**Gallus gallus IREB2, Iron-responsive element-binding protein 2**

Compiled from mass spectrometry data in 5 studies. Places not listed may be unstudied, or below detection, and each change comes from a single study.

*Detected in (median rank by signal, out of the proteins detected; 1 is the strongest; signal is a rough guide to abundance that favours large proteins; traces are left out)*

  chondrogenic micromass culture  #2600 of 5900 (1 study)
  bursa of Fabricius (Gallus gallus with Reticuloendotheliosis virus)  #2500 of 5600 (1 study)
  DT40 cells  #3000 of 5100 (2 studies, 2400 to 3500)

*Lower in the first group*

  day 15 vs day 1 of chondrogenic culture [chondrogenic micromass cultures from chicken embryonic limb bud chondroprogenitor cells]: 1.7x (n=3)
  day 6 vs day 1 of chondrogenic culture [chondrogenic micromass cultures from chicken embryonic limb bud chondroprogenitor cells]: 1.9x (n=3)

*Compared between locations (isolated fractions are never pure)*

  migrasomes (collagen) vs cell body [Gallus gallus embryo cells]: 1.3x lower (n=3)
  migrasomes (trypsin) vs cell body [Gallus gallus embryo cells]: 1.4x lower (n=2)